## Syntaxin 7 (STX7) in Chlorocebus sabaeus [A0A0D9RVT9]

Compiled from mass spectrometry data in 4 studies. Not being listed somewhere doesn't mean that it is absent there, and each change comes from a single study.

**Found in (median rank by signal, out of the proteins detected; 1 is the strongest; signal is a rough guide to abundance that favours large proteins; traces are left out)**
- COS-7 cells — #1600 of 7900 (1 study)
- Vero E6 cells (Chlorocebus sabaeus with Severe acute respiratory syndrome coronavirus 2) — #2100 of 4400 (3 studies, 850 to 3600)
- Vero E6 cells — #2800 of 5100 (2 studies, 1700 to 3900)